Title: XP_005654459.1 (elongation factor 1-alpha 1 isoform X1) in Sus scrofa

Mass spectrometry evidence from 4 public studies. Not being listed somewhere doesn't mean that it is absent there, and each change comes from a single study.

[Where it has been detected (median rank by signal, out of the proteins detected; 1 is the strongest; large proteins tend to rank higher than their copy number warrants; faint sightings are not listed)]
muscle satellite cells	#5 of 2700 (1 study)
mandibular alveolar bone	#11 of 400 (1 study)
maxillary alveolar bone	#12 of 430 (1 study)
skeletal muscle	#50 of 1800 (2 studies, 38 to 63)
skeletal muscle (upper arm)	#53 of 1600 (1 study)
skeletal muscle (thigh)	#62 of 1700 (1 study)
triceps brachii muscle	#75 of 950 (1 study)
biceps femoris muscle	#80 of 910 (1 study)
heart	#360 of 1300 (2 studies, 160 to 560)

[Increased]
heart of domestic pigs; GHR knockout vs wild type: 1.9-fold (n=8)